== Os03g0226700 Os03g0226700 protein, Oryza sativa ==

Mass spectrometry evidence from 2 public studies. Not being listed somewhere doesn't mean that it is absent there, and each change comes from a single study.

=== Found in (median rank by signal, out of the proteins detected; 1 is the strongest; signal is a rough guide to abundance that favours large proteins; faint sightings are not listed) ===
leaf: #2000 of 7700 (2 studies, 1500 to 2600)
seed: #1800 of 6000 (1 study)

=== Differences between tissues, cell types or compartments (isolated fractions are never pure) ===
seed vs leaf, in Oryza sativa: 1.6x higher (n=3)